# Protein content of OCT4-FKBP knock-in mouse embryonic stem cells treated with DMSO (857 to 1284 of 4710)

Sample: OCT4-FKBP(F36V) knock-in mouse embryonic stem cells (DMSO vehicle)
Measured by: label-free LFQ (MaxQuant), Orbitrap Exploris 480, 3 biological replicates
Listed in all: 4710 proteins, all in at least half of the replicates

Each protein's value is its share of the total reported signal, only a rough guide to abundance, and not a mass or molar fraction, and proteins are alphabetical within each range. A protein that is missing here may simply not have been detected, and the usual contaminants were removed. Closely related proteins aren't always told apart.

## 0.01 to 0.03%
3-ketoacyl-CoA thiolase A, peroxisomal (Acaa1a)
Acetyl-CoA carboxylase 1 (Acaca)
Medium-chain specific acyl-CoA dehydrogenase, mitochondrial (Acadm)
Short-chain specific acyl-CoA dehydrogenase, mitochondrial (Acads)
Actin-related protein 2 (Actr2)
Actin-related protein 3 (Actr3)
Aminoacylase-1 (Acy1)
Adenylosuccinate synthetase isozyme 2 (Adss2)
Apoptosis-inducing factor 1, mitochondrial (Aifm1)
Aminoacyl tRNA synthase complex-interacting multifunctional protein 1 (Aimp1)
Aminoacyl tRNA synthase complex-interacting multifunctional protein 2 (Aimp2)
Adenylate kinase isoenzyme 1 (Ak1)
Adenylate kinase 4, mitochondrial (Ak4)
Aldo-keto reductase family 1 member A1 (Akr1a1)
Aldehyde dehydrogenase family 16 member A1 (Aldh16a1)
Annexin A6 (Anxa6)
Annexin A7 (Anxa7)
AP-1 complex subunit gamma-1 (Ap1g1)
AP-2 complex subunit alpha-1 (Ap2a1)
AP-2 complex subunit alpha-2 (Ap2a2)
Coatomer subunit delta (Arcn1)
Actin-related protein 2/3 complex subunit 3 (Arpc3)
Actin-related protein 2/3 complex subunit 4 (Arpc4)
cAMP-regulated phosphoprotein 19 (Arpp19)
ATPase family AAA domain-containing protein 3A (Atad3a)
Sarcoplasmic/endoplasmic reticulum calcium ATPase 2 (Atp2a2)
ATP synthase F(0) complex subunit k, mitochondrial (Atp5mk)
V-type proton ATPase subunit B, brain isoform (Atp6v1b2)
V-type proton ATPase subunit E 1 (Atp6v1e1)
Ataxin-2-like protein (Atxn2l)
BAG family molecular chaperone regulator 3 (Bag3)
Pre-mRNA-splicing factor SPF27 (Bcas2)
Bcl-2-associated transcription factor 1 (Bclaf1)
BH3-interacting domain death agonist (Bid)
Bleomycin hydrolase (Blmh)
BolA-like protein 1 (Bola1)
Ribosome biogenesis protein BOP1 (Bop1)
3'(2'),5'-bisphosphate nucleotidase 1 (Bpnt1)
Ribosome biogenesis protein BRX1 homolog (Brix1)
Catalase (Cat)
Chromobox protein homolog 1 (Cbx1)
Coiled-coil domain-containing protein 124 (Ccdc124)
G2/mitotic-specific cyclin-B1 (Ccnb1)
Cell division cycle 5-like protein (Cdc5l)
Cadherin-1 (Cdh1)
Cyclin-dependent kinase 11B (Cdk11b)
Cyclin-dependent kinase 4 (Cdk4)
Centromere protein C (Cenpc)
Charged multivesicular body protein 1a (Chmp1a)
Charged multivesicular body protein 4b (Chmp4b)
CDGSH iron-sulfur domain-containing protein 1 (Cisd1)
N-acylneuraminate cytidylyltransferase (Cmas)
UMP-CMP kinase (Cmpk1)
Cytosolic non-specific dipeptidase (Cndp2)
CCR4-NOT transcription complex subunit 1 (Cnot1)
Protein canopy homolog 2 (Cnpy2)
Protein canopy homolog 4 (Cnpy4)
Coatomer subunit alpha (Copa)
Coatomer subunit beta (Copb1)
Coatomer subunit beta' (Copb2)
Coatomer subunit gamma-1 (Copg1)
COP9 signalosome complex subunit 2 (Cops2)
COP9 signalosome complex subunit 3 (Cops3)
Coactosin-like protein (Cotl1)
Cytochrome c oxidase subunit 5B, mitochondrial (Cox5b)
Cleavage and polyadenylation specificity factor subunit 6 (Cpsf6)
Cysteine-rich protein 1 (Crip1)
Crooked neck-like protein 1 (Crnkl1)
Cold shock domain-containing protein E1 (Csde1)
Casein kinase II subunit alpha' (Csnk2a2)
Casein kinase II subunit beta (Csnk2b)
Cysteine and glycine-rich protein 1 (Csrp1)
Cysteine and glycine-rich protein 2 (Csrp2)
Transcriptional repressor CTCF (Ctcf)
CTP synthase 1 (Ctps1)
Src substrate cortactin (Cttn)
Cullin-1 (Cul1)
Cullin-2 (Cul2)
Cullin-4B (Cul4b)
CYFIP-related Rac1 interactor B (Cyrib)
Dephospho-CoA kinase domain-containing protein (Dcakd)
m7GpppX diphosphatase (Dcps)
Dynactin subunit 1 (Dctn1)
dCTP pyrophosphatase 1 (Dctpp1)
ATP-dependent RNA helicase DDX1 (Ddx1)
ATP-dependent RNA helicase DDX18 (Ddx18)
Probable ATP-dependent RNA helicase DDX27 (Ddx27)
ATP-dependent RNA helicase DDX42 (Ddx42)
Probable ATP-dependent RNA helicase DDX47 (Ddx47)
Probable ATP-dependent RNA helicase DDX6 (Ddx6)
Protein DEK (Dek)
7-dehydrocholesterol reductase (Dhcr7)
Dihydroorotate dehydrogenase (quinone), mitochondrial (Dhodh)
Dihydrolipoyllysine-residue acetyltransferase component of pyruvate dehydrogenase complex, mitochondrial (Dlat)
Dihydrolipoyllysine-residue succinyltransferase component of 2-oxoglutarate dehydrogenase complex, mitochondrial (Dlst)
DnaJ homolog subfamily C member 9 (Dnajc9)
Aspartyl aminopeptidase (Dnpep)
Developmental pluripotency-associated protein 3 (Dppa3)
Cytoplasmic dynein 1 light intermediate chain 1 (Dync1li1)
Probable rRNA-processing protein EBP2 (Ebna1bp2)
Enoyl-CoA hydratase, mitochondrial (Echs1)
Enoyl-CoA delta isomerase 1, mitochondrial (Eci1)
Polycomb protein EED (Eed)
Eukaryotic translation elongation factor 1 epsilon-1 (Eef1e1)
EH domain-containing protein 1 (Ehd1)
Eukaryotic translation initiation factor 1b (Eif1b/Eif1)
Eukaryotic translation initiation factor 4 gamma 2 (Eif4g2)
Eukaryotic translation initiation factor 5 (Eif5)
RNA polymerase II elongation factor ELL (Ell)
Elongator complex protein 3 (Elp3)
ER membrane protein complex subunit 8 (Emc8)
Emerin (Emd)
Ribosomal RNA small subunit methyltransferase NEP1 (Emg1)
Echinoderm microtubule-associated protein-like 2 (Eml2)
BRCA2-interacting transcriptional repressor EMSY (Emsy)
Protein 4.1 (Epb41)
GTPase Era, mitochondrial (Eral1)
Erlin-2 (Erlin2)
Endoplasmic reticulum resident protein 44 (Erp44)
S-formylglutathione hydrolase (Esd)
Electron transfer flavoprotein subunit beta (Etfb)
Acyl-CoA 6-desaturase (Fads2)
Protein FAM136A (Fam136a)
Soluble lamin-associated protein of 75 kDa (Fam169a)
Protein FAM50A (Fam50a)
Peptidyl-prolyl cis-trans isomerase FKBP5 (Fkbp5)
Filamin-A (Flna)
Protein FRG1 (Frg1)
Gamma-aminobutyric acid receptor-associated protein-like 2 (Gabarapl2)
Galactokinase (Galk1)
H/ACA ribonucleoprotein complex subunit 1 (Gar1)
Glutamate--cysteine ligase regulatory subunit (Gclm)
Stalled ribosome sensor GCN1 (Gcn1)
Elongation factor G, mitochondrial (Gfm1)
PDZ domain-containing protein GIPC1 (Gipc1)
Glyoxalase domain-containing protein 4 (Glod4)
Glycerol-3-phosphate acyltransferase 1, mitochondrial (Gpam)
Glyoxylate reductase/hydroxypyruvate reductase (Grhpr)
Glutathione synthetase (Gss)
Glutathione S-transferase Mu 1 (Gstm1)
Glutathione S-transferase Mu 2 (Gstm2)
General transcription factor IIF subunit 2 (Gtf2f2)
General transcription factor II-I (Gtf2i)
Histone H1.0 (H1-0)
Trifunctional enzyme subunit alpha, mitochondrial (Hadha)
Histone deacetylase 2 (Hdac2)
Hepatoma-derived growth factor-related protein 2 (Hdgfl2)
Heterogeneous nuclear ribonucleoprotein D-like (Hnrnpdl)
Heterogeneous nuclear ribonucleoprotein H2 (Hnrnph2)
Heterogeneous nuclear ribonucleoprotein U-like protein 2 (Hnrnpul2)
3-hydroxyacyl-CoA dehydrogenase type-2 (Hsd17b10)
Very-long-chain 3-oxoacyl-CoA reductase (Hsd17b12)
Peroxisomal multifunctional enzyme type 2 (Hsd17b4)
Heat shock 70 kDa protein 14 (Hspa14)
HSPB1-associated protein 1 (Hspbap1)
E3 ubiquitin-protein ligase HUWE1 (Huwe1)
Protein Red (Ik)
Interleukin enhancer-binding factor 2 (Ilf2)
Inositol monophosphatase 2 (Impa2)
Protein IMPACT (Impact)
Importin-9 (Ipo9)
Integrin alpha-6 (Itga6)
Integrin beta-1 (Itgb1)
Inosine triphosphate pyrophosphatase (Itpa)
Histone acetyltransferase KAT7 (Kat7)
Katanin p80 WD40 repeat-containing subunit B1 (Katnb1)
Kinesin-like protein KIF14 (Kif14)
Kinesin-like protein KIF22 (Kif22)
Kinesin-1 heavy chain (Kif5b)
Importin subunit alpha-5 (Kpna1)
Importin subunit alpha-4 (Kpna3)
GTPase KRas (Kras)
Keratin, type II cytoskeletal 8 (Krt8)
Endoribonuclease LACTB2 (Lactb2)
Laminin subunit beta-2 (Lamb2)
Laminin subunit gamma-1 (Lamc1)
Ribosomal biogenesis protein LAS1L (Las1l)
LIM domain and actin-binding protein 1 (Lima1)
Protein ERGIC-53 (Lman1)
Lamin-B2 (Lmnb2)
Alpha-2-macroglobulin receptor-associated protein (Lrpap1)
Leucine-rich PPR motif-containing protein, mitochondrial (Lrpprc)
U6 snRNA-associated Sm-like protein LSm6 (Lsm6)
U6 snRNA-associated Sm-like protein LSm7 (Lsm7)
U6 snRNA-associated Sm-like protein LSm8 (Lsm8)
Luc7-like protein 3 (Luc7l3)
Acyl-protein thioesterase 1 (Lypla1)
Cation-dependent mannose-6-phosphate receptor (M6pr)
Microtubule-actin cross-linking factor 1, isoforms 1/2/3/4 (Macf1)
Mesencephalic astrocyte-derived neurotrophic factor (Manf)
Dual specificity mitogen-activated protein kinase kinase 1 (Map2k1)
Methionine adenosyltransferase 2 subunit beta (Mat2b)
NAD-dependent malic enzyme, mitochondrial (Me2)
Protein MEMO1 (Memo1)
Protein MIX23 (Mix23)
Proliferation marker protein Ki-67 (Mki67)
MOB kinase activator 1A (Mob1a/Mob1b)
Methylthioribose-1-phosphate isomerase (Mri1)
mRNA turnover protein 4 homolog (Mrto4)
S-methyl-5'-thioadenosine phosphorylase (Mtap)
Exosome RNA helicase MTR4 (Mtrex)
Diphosphomevalonate decarboxylase (Mvd)
Myelin expression factor 2 (Myef2)
Myosin light chain 1/3, skeletal muscle isoform (Myl1/Myl3)
Myosin regulatory light chain 12B (Myl12b/Myl9)
Unconventional myosin-VI (Myo6)
NEDD8-activating enzyme E1 regulatory subunit (Nae1)
Alpha-soluble NSF attachment protein (Napa)
RNA cytidine acetyltransferase (Nat10)
Condensin complex subunit 1 (Ncapd2)
Condensin complex subunit 2 (Ncaph)
NADH dehydrogenase [ubiquinone] 1 alpha subcomplex subunit 13 (Ndufa13)
NADH dehydrogenase [ubiquinone] 1 alpha subcomplex subunit 2 (Ndufa2)
NADH dehydrogenase [ubiquinone] 1 alpha subcomplex subunit 8 (Ndufa8)
NADH dehydrogenase [ubiquinone] iron-sulfur protein 2, mitochondrial (Ndufs2)
NADH dehydrogenase [ubiquinone] iron-sulfur protein 3, mitochondrial (Ndufs3)
NADH dehydrogenase [ubiquinone] iron-sulfur protein 7, mitochondrial (Ndufs7)
Nectin-2 (Nectin2)
Nestin (Nes)
NFU1 iron-sulfur cluster scaffold homolog, mitochondrial (Nfu1)
H/ACA ribonucleoprotein complex subunit 2 (Nhp2)
60S ribosome subunit biogenesis protein NIP7 homolog (Nip7)
Protein NipSnap homolog 1 (Nipsnap1)
Glycylpeptide N-tetradecanoyltransferase 2 (Nmt2)
Nucleolar complex protein 2 homolog (Noc2l)
H/ACA ribonucleoprotein complex subunit 3 (Nop10)
Nucleolar protein 14 (Nop14)
Ribosome biogenesis protein NSA2 homolog (Nsa2)
FMR1-interacting protein NUFIP2 (Nufip2)
Nuclear mitotic apparatus protein 1 (Numa1)
Nuclear pore complex protein Nup107 (Nup107)
Nuclear pore complex protein Nup160 (Nup160)
Nuclear pore complex protein Nup50 (Nup50)
Nuclear pore complex protein Nup54 (Nup54)
Nuclear pore glycoprotein p62 (Nup62)
Nuclear pore complex protein Nup98-Nup96 (Nup98)
Nuclear RNA export factor 1 (Nxf1)
ADP-ribose glycohydrolase OARD1 (Oard1)
2-oxoglutarate dehydrogenase complex component E1 (Ogdh)
UDP-N-acetylglucosamine--peptide N-acetylglucosaminyltransferase 110 kDa subunit (Ogt)
Serine/threonine-protein kinase PAK 2 (Pak2)
Protein PBDC1 (Pbdc1)
Phosphoenolpyruvate carboxykinase [GTP], mitochondrial (Pck2)
Prenylcysteine oxidase 1 (Pcyox1)
Protein RRP5 homolog (Pdcd11)
Programmed cell death protein 5 (Pdcd5)
Programmed cell death protein 6 (Pdcd6)
Pyridoxal kinase (Pdxk)
Serine/threonine-protein phosphatase PGAM5, mitochondrial (Pgam5)
PHD finger-like domain-containing protein 5A (Phf5a)
Phosphatidylinositol-binding clathrin assembly protein (Picalm)
Peptidyl-prolyl cis-trans isomerase NIMA-interacting 1 (Pin1)
Phosphatidylinositol transfer protein beta isoform (Pitpnb)
Presequence protease, mitochondrial (Pitrm1)
Phospholipase A-2-activating protein (Plaa)
Pyridoxal phosphate homeostasis protein (Plpbp)
Protein PML (Pml)
Phosphomevalonate kinase (Pmvk)
Pinin (Pnn)
DNA polymerase delta catalytic subunit (Pold1)
Polymerase delta-interacting protein 3 (Poldip3)
DNA-directed RNA polymerase II subunit RPB2 (Polr2b)
DNA-directed RNA polymerases I, II, and III subunit RPABC1 (Polr2e)
DNA-directed RNA polymerases I, II, and III subunit RPABC3 (Polr2h)
Peptidyl-prolyl cis-trans isomerase H (Ppih)
Serine/threonine-protein phosphatase PP1-beta catalytic subunit (Ppp1cb)
Serine/threonine-protein phosphatase 5 (Ppp5c)
Thioredoxin-dependent peroxide reductase, mitochondrial (Prdx3)
Protein arginine N-methyltransferase 5 (Prmt5)
U4/U6 small nuclear ribonucleoprotein Prp3 (Prpf3)
U4/U6 small nuclear ribonucleoprotein Prp31 (Prpf31)
U4/U6 small nuclear ribonucleoprotein Prp4 (Prpf4)
Pre-mRNA-processing factor 6 (Prpf6)
Protein PRRC2C (Prrc2c)
Prosaposin (Psap)
Proteasome activator complex subunit 1 (Psme1)
Proteasome activator complex subunit 3 (Psme3)
Phosphoserine phosphatase (Psph)
Serine/threonine-protein phosphatase 2A activator (Ptpa)
Tyrosine-protein phosphatase non-receptor type 6 (Ptpn6)
Poly(U)-binding-splicing factor PUF60 (Puf60)
Pumilio homolog 3 (Pum3)
Periodic tryptophan protein 1 homolog (Pwp1)
Partner of Y14 and mago (Pym1)
Uncharacterized protein C11orf98 homolog (Q9D937)
Glutamine--tRNA ligase (Qars1)
Dihydropteridine reductase (Qdpr)
Ras-related protein Rab-1B (Rab1b)
Ras-related protein Rab-5A (Rab5a)
UV excision repair protein RAD23 homolog A (Rad23a)
DNA repair protein RAD51 homolog 1 (Rad51)
mRNA export factor (Rae1)
Ran GTPase-activating protein 1 (Rangap1)
Ribonucleoprotein PTB-binding 1 (Raver1)
Probable RNA-binding protein 19 (Rbm19)
RNA-binding protein with multiple splicing (Rbpms)
RNA-binding protein with multiple splicing 2 (Rbpms2)
Replication factor C subunit 3 (Rfc3)
Telomere-associated protein RIF1 (Rif1)
Ribonuclease inhibitor (Rnh1)
RNA-binding protein with serine-rich domain 1 (Rnps1)
Replication protein A 32 kDa subunit (Rpa2)
Ribosome production factor 2 homolog (Rpf2)
Ribosomal protein S6 kinase alpha-1 (Rps6ka1)
Ribonucleoside-diphosphate reductase subunit M2 (Rrm2)
Ribosomal RNA processing protein 1 homolog A (Rrp1)
RRP12-like protein (Rrp12)
Ribosomal RNA processing protein 1 homolog B (Rrp1b)
Ribosomal RNA-processing protein 7 homolog A (Rrp7a)
U3 small nucleolar RNA-interacting protein 2 (Rrp9)
Ribosome biogenesis regulatory protein homolog (Rrs1)
RNA transcription, translation and transport factor protein (RTRAF)
RING1 and YY1-binding protein (Rybp)
Scaffold attachment factor B1 (Safb)
Sorting and assembly machinery component 50 homolog (Samm50)
Small COPII coat GTPase SAR1B (Sar1b)
Spliceosome associated factor 3, U4/U6 recycling protein (Sart3)
Retinoid-inducible serine carboxypeptidase (Scpep1)
Succinate dehydrogenase cytochrome b560 subunit, mitochondrial (Sdhc)
Protein SEC13 homolog (Sec13)
Septin-9 (Septin9)
Splicing factor 3B subunit 5 (Sf3b5)
Splicing factor 3B subunit 6 (Sf3b6)
Swi5-dependent recombination DNA repair protein 1 homolog (Sfr1)
Sphingosine-1-phosphate lyase 1 (Sgpl1)
Small glutamine-rich tetratricopeptide repeat-containing protein alpha (Sgta)
SH3 domain-binding glutamic acid-rich-like protein 3 (Sh3bgrl3)
Endophilin-A2 (Sh3gl1)
Serine hydroxymethyltransferase, cytosolic (Shmt1)
Nucleotide exchange factor SIL1 (Sil1)
Paired amphipathic helix protein Sin3a (Sin3a)
Superkiller complex protein 8 (Skic8)
Mitochondrial 2-oxoglutarate/malate carrier protein (Slc25a11)
SWI/SNF-related matrix-associated actin-dependent regulator of chromatin subfamily A member 4 (Smarca4)
Structural maintenance of chromosomes protein 3 (Smc3)
WD40 repeat-containing protein SMU1 (Smu1)
U5 small nuclear ribonucleoprotein 200 kDa helicase (Snrnp200)
U2 small nuclear ribonucleoprotein B'' (Snrpb2)
SNW domain-containing protein 1 (Snw1)
Sorting nexin-12 (Snx12)
Sorting nexin-2 (Snx2)
Sorting nexin-5 (Snx5)
Transcription factor SOX-2 (Sox2/Sox1)
Signal peptidase complex subunit 1 (Spcs1)
Spermidine synthase (Srm)
Signal recognition particle subunit SRP68 (Srp68)
SRSF protein kinase 1 (Srpk1)
Serrate RNA effector molecule homolog (Srrt)
Stomatin-like protein 2, mitochondrial (Stoml2)
Dolichyl-diphosphooligosaccharide--protein glycosyltransferase subunit STT3A (Stt3a)
Transcription elongation factor SPT5 (Supt5h)
Polycomb protein Suz12 (Suz12)
Nesprin-2 (Syne2)
Tubulin-specific chaperone A (Tbca)
Tubulin-folding cofactor B (Tbcb)
Transducin beta-like protein 3 (Tbl3)
Transcription elongation regulator 1 (Tcerg1)
Testin (Tes)
Thimet oligopeptidase (Thop1)
THUMP domain-containing protein 1 (Thumpd1)
tRNA (guanine(6)-N(2))-methyltransferase THUMP3 (Thumpd3)
Mitochondrial import inner membrane translocase subunit TIM44 (Timm44)
Mitochondrial import inner membrane translocase subunit TIM50 (Timm50)
Tight junction protein 2 (Tjp2)
Triokinase/FMN cyclase (Tkfc)
Transducin-like enhancer protein 3 (Tle3)
Talin-1 (Tln1)
Transmembrane emp24 domain-containing protein 10 (Tmed10)
Transmembrane emp24 domain-containing protein 2 (Tmed2)
Transmembrane emp24 domain-containing protein 9 (Tmed9)
Transportin-3 (Tnpo3)
Mitochondrial import receptor subunit TOM70 (Tomm70)
Tumor protein D52 (Tpd52)
Tripeptidyl-peptidase 2 (Tpp2)
E3 ubiquitin/ISG15 ligase TRIM25 (Trim25)
E3 ubiquitin-protein ligase TRIP12 (Trip12)
Translin (Tsn)
Tetratricopeptide repeat protein 39B (Ttc39b)
Tetratricopeptide repeat protein 4 (Ttc4)
Tubulin--tyrosine ligase-like protein 12 (Ttll12)
Tubulin alpha-4A chain (Tuba4a)
Tubulin beta-3 chain (Tubb3)
Thioredoxin domain-containing protein 12 (Txndc12)
Thioredoxin domain-containing protein 17 (Txndc17)
Thioredoxin domain-containing protein 5 (Txndc5)
Thioredoxin-interacting protein (Txnip)
Thioredoxin-like protein 1 (Txnl1)
Splicing factor U2AF 65 kDa subunit (U2af2)
NEDD8-activating enzyme E1 catalytic subunit (Uba3)
Ubiquitin-associated protein 2 (Ubap2)
Ubiquitin-associated protein 2-like (Ubap2l)
NEDD8-conjugating enzyme Ubc12 (Ube2m)
Ubiquitin-conjugating enzyme E2 variant 1 (Ube2v1)
Ubiquitin-like protein 4A (Ubl4a)
Ubiquitin-like protein 5 (Ubl5)
UBX domain-containing protein 1 (Ubxn1)
Ubiquitin carboxyl-terminal hydrolase isozyme L1 (Uchl1)
Ubiquitin carboxyl-terminal hydrolase isozyme L5 (Uchl5)
E3 ubiquitin-protein ligase UHRF1 (Uhrf1)
Cytochrome b-c1 complex subunit 7 (Uqcrb)
Cytochrome b-c1 complex subunit 6, mitochondrial (Uqcrh)
Cytochrome b-c1 complex subunit 8 (Uqcrq)
General vesicular transport factor p115 (Uso1)
Ubiquitin carboxyl-terminal hydrolase 14 (Usp14)
Ubiquitin carboxyl-terminal hydrolase 38 (Usp38)
Ubiquitin carboxyl-terminal hydrolase 9X (Usp9x)
Undifferentiated embryonic cell transcription factor 1 (Utf1)
U3 small nucleolar RNA-associated protein 15 homolog (Utp15)
U3 small nucleolar RNA-associated protein 18 homolog (Utp18)
U3 small nucleolar RNA-associated protein 4 homolog (Utp4)
Prefoldin subunit 3 (Vbp1)
Vacuolar protein sorting-associated protein 26A (Vps26a)
Vacuolar protein sorting-associated protein 29 (Vps29)
Wings apart-like protein homolog (Wapl)
Tryptophan--tRNA ligase, cytoplasmic (Wars1)
WW domain-binding protein 11 (Wbp11)
WW domain-binding protein 2 (Wbp2)
WD repeat-containing protein 1 (Wdr1)
Ribosome biogenesis protein WDR12 (Wdr12)
YTH domain-containing family protein 2 (Ythdf2)
YTH domain-containing family protein 3 (Ythdf3)
Zinc finger CCCH domain-containing protein 13 (Zc3h13)
Zinc finger CCCH domain-containing protein 15 (Zc3h15)
Zinc finger CCCH domain-containing protein 18 (Zc3h18)
Zinc finger protein 62 (Zfp62)
BUB3-interacting and GLEBS motif-containing protein ZNF207 (Znf207)
Zinc finger protein 48 (Znf48)
Zinc finger protein 638 (Znf638)